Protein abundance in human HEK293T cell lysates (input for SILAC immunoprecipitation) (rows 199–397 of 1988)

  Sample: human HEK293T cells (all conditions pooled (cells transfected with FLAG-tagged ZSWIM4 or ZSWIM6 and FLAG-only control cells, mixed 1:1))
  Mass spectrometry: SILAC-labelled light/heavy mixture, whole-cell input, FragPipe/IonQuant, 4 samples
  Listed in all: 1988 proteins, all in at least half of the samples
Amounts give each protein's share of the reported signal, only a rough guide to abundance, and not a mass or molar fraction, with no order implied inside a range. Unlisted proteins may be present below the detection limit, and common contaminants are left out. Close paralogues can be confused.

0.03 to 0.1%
Gene,Name
ABCF1,ATP-binding cassette sub-family F member 1
ACBD3,Golgi resident protein GCP60
ACTN4,Alpha-actinin-4
AHNAK,Neuroblast differentiation-associated protein AHNAK
AKAP12,A-kinase anchor protein 12
ANP32E,Acidic leucine-rich nuclear phosphoprotein 32 family member E
ANXA2,Annexin A2
APEX1,DNA repair nuclease/redox regulator APEX1
API5,Apoptosis inhibitor 5
ATOX1,Copper transport protein ATOX1
ATXN2L,Ataxin-2-like protein
BANF1,Barrier-to-autointegration factor
BCLAF1,Bcl-2-associated transcription factor 1
BSG,Basigin
BTF3L4,Transcription factor BTF3 homolog 4
CACYBP,Calcyclin-binding protein
CALD1,Caldesmon
CAND1,Cullin-associated NEDD8-dissociated protein 1
CANX,Calnexin
CAPRIN1,Caprin-1
CAPZA1,F-actin-capping protein subunit alpha-1
CAST,Calpastatin
CCDC124,Coiled-coil domain-containing protein 124
CCT2,T-complex protein 1 subunit beta
CCT6A,T-complex protein 1 subunit zeta
CCT8,T-complex protein 1 subunit theta
CDC5L,Cell division cycle 5-like protein
CDK1,Cyclin-dependent kinase 1
CDV3,Protein CDV3 homolog
CFDP1,Craniofacial development protein 1
CHORDC1,Cysteine and histidine-rich domain-containing protein 1
CIAPIN1,Anamorsin
CLINT1,Clathrin interactor 1
CLTA,Clathrin light chain A
CLTB,Clathrin light chain B
COPZ1,Coatomer subunit zeta-1
COTL1,Coactosin-like protein
COX4I1,"Cytochrome c oxidase subunit 4 isoform 1, mitochondrial"
CPSF6,Cleavage and polyadenylation specificity factor subunit 6
CRKL,Crk-like protein
CS,"Citrate synthase, mitochondrial"
CSTF2,Cleavage stimulation factor subunit 2
CTTN,Src substrate cortactin
CUTA,Protein CutA
CYCS,Cytochrome c
DAZAP1,DAZ-associated protein 1
DBNL,Drebrin-like protein
DCTN2,Dynactin subunit 2
DDX5,Probable ATP-dependent RNA helicase DDX5
DFFA,DNA fragmentation factor subunit alpha
DNAJC9,DnaJ homolog subfamily C member 9
DR1,Protein Dr1
ECI1,"Enoyl-CoA delta isomerase 1, mitochondrial"
EDF1,Endothelial differentiation-related factor 1
EIF3I,Eukaryotic translation initiation factor 3 subunit I
EIF5B,Eukaryotic translation initiation factor 5B
ELOC,Elongin-C
ENAH,Protein enabled homolog
EPB41L2,Band 4.1-like protein 2
EPRS1,Bifunctional glutamate/proline--tRNA ligase
ETFA,"Electron transfer flavoprotein subunit alpha, mitochondrial"
ETFB,Electron transfer flavoprotein subunit beta
FABP5,Fatty acid-binding protein 5
FLNA,Filamin-A
GANAB,Neutral alpha-glucosidase AB
GGCT,Gamma-glutamylcyclotransferase
GLO1,Lactoylglutathione lyase
GLRX3,Glutaredoxin-3
GNS,N-acetylglucosamine-6-sulfatase
GOT1,"Aspartate aminotransferase, cytoplasmic"
GPI,Glucose-6-phosphate isomerase
GSN,Gelsolin
H1-2,Histone H1.2
H2AC4,Histone H2A type 1-B/E
H2BC12,Histone H2B type 1-K
HDDC2,5'-deoxynucleotidase HDDC2
HMGB2,High mobility group protein B2
HNRNPC,Heterogeneous nuclear ribonucleoproteins C1/C2
HNRNPDL,Heterogeneous nuclear ribonucleoprotein D-like
HPRT1,Hypoxanthine-guanine phosphoribosyltransferase
HSP90AB4P,Putative heat shock protein HSP 90-beta 4
HYPK,Huntingtin-interacting protein K
ILF3,Interleukin enhancer-binding factor 3
JPT2,Jupiter microtubule associated homolog 2
KHDRBS1,"KH domain-containing, RNA-binding, signal transduction-associated protein 1"
KPNB1,Importin subunit beta-1
LAP3,Cytosol aminopeptidase
LETM1,Mitochondrial proton/calcium exchanger protein
LRRC59,Leucine-rich repeat-containing protein 59
LRRFIP1,Leucine-rich repeat flightless-interacting protein 1
LUM,Lumican
LZTFL1,Leucine zipper transcription factor-like protein 1
MANF,Mesencephalic astrocyte-derived neurotrophic factor
MAPRE1,Microtubule-associated protein RP/EB family member 1
MARCKSL1,MARCKS-related protein
MIX23,Protein MIX23
MPI,Mannose-6-phosphate isomerase
MTHFD1,"C-1-tetrahydrofolate synthase, cytoplasmic"
MYH9,Myosin-9
NDUFAF2,NADH dehydrogenase [ubiquinone] 1 alpha subcomplex assembly factor 2
NMT1,Glycylpeptide N-tetradecanoyltransferase 1
NUCB2,Nucleobindin-2
NUDCD2,NudC domain-containing protein 2
NUDT5,ADP-sugar pyrophosphatase
NUFIP2,FMR1-interacting protein NUFIP2
PABPC1,Polyadenylate-binding protein 1
PABPC4,Polyadenylate-binding protein 4
PAK2,Serine/threonine-protein kinase PAK 2
PCNA,Proliferating cell nuclear antigen
PCNP,PEST proteolytic signal-containing nuclear protein
PDHB,"Pyruvate dehydrogenase E1 component subunit beta, mitochondrial"
PDIA4,Protein disulfide-isomerase A4
PEX19,Peroxisomal biogenesis factor 19
PFDN4,Prefoldin subunit 4
PFDN5,Prefoldin subunit 5
PHB1,Prohibitin 1
PLIN3,Perilipin-3
POLE3,DNA polymerase epsilon subunit 3
PPIB,Peptidyl-prolyl cis-trans isomerase B
PPM1G,Protein phosphatase 1G
PRPF19,Pre-mRNA-processing factor 19
PRRC2A,Protein PRRC2A
PRRC2C,Protein PRRC2C
PSAT1,Phosphoserine aminotransferase
PSIP1,PC4 and SFRS1-interacting protein
PSMA1,Proteasome subunit alpha type-1
PSMD10,26S proteasome non-ATPase regulatory subunit 10
PSMD4,26S proteasome non-ATPase regulatory subunit 4
PUF60,Poly(U)-binding-splicing factor PUF60
PYM1,Partner of Y14 and mago
RAB11B,Ras-related protein Rab-11B
RAD23B,UV excision repair protein RAD23 homolog B
RBM3,RNA-binding protein 3
RDX,Radixin
RPA2,Replication protein A 32 kDa subunit
RPA3,Replication protein A 14 kDa subunit
RPL10,Large ribosomal subunit protein uL16
RPL18,Large ribosomal subunit protein eL18
RPL19,Large ribosomal subunit protein eL19
RPL22,Large ribosomal subunit protein eL22
RPL24,Large ribosomal subunit protein eL24
RPL26,Large ribosomal subunit protein uL24
RPS16,Small ribosomal subunit protein uS9
RPS20,Small ribosomal subunit protein uS10
RPS21,Small ribosomal subunit protein eS21
RPS24,Small ribosomal subunit protein eS24
RPS3,Small ribosomal subunit protein uS3
RPS6,Small ribosomal subunit protein eS6
RPSA,Small ribosomal subunit protein uS2
RUVBL1,RuvB-like 1
S100A10,Protein S100-A10
S100A13,Protein S100-A13
SARNP,SAP domain-containing ribonucleoprotein
SF1,Splicing factor 1
SF3A1,Splicing factor 3A subunit 1
SH3BGRL,Adapter SH3BGRL
SHMT2,"Serine hydroxymethyltransferase, mitochondrial"
SLC25A6,ADP/ATP translocase 3
SLK,STE20-like serine/threonine-protein kinase
SMNDC1,Survival of motor neuron-related-splicing factor 30
SNAP29,Synaptosomal-associated protein 29
SNCA,Alpha-synuclein
SNRPA,U1 small nuclear ribonucleoprotein A
SNRPE,Small nuclear ribonucleoprotein E
SOD2,"Superoxide dismutase [Mn], mitochondrial"
SPAG9,C-Jun-amino-terminal kinase-interacting protein 4
SRP14,Signal recognition particle 14 kDa protein
SRRM1,Serine/arginine repetitive matrix protein 1
SRRM2,Serine/arginine repetitive matrix protein 2
SRSF11,Serine/arginine-rich splicing factor 11
SRSF3,Serine/arginine-rich splicing factor 3
SRSF5,Serine/arginine-rich splicing factor 5
SRSF9,Serine/arginine-rich splicing factor 9
SSRP1,FACT complex subunit SSRP1
STRAP,Serine-threonine kinase receptor-associated protein
STX12,Syntaxin-12
SUGT1,Protein SGT1 homolog
SYNCRIP,Heterogeneous nuclear ribonucleoprotein Q
TAGLN2,Transgelin-2
TALDO1,Transaldolase
TIPRL,TIP41-like protein
TMOD3,Tropomodulin-3
TRIR,Telomerase RNA component interacting RNase
TTC1,Tetratricopeptide repeat protein 1
TUBA1C,Tubulin alpha-1C chain
TUBB4B,Tubulin beta-4B chain
TXLNA,Alpha-taxilin
TXNDC12,Thioredoxin domain-containing protein 12
UBA5,Ubiquitin-like modifier-activating enzyme 5
UBAP2L,Ubiquitin-associated protein 2-like
UQCRC2,"Cytochrome b-c1 complex subunit 2, mitochondrial"
VAT1,Synaptic vesicle membrane protein VAT-1 homolog
VDAC2,Non-selective voltage-gated ion channel VDAC2
VNN2,Pantetheine hydrolase VNN2
WARS1,"Tryptophan--tRNA ligase, cytoplasmic"
YTHDF2,YTH domain-containing family protein 2
YWHAH,14-3-3 protein eta
ZRANB2,Zinc finger Ran-binding domain-containing protein 2
ZYX,Zyxin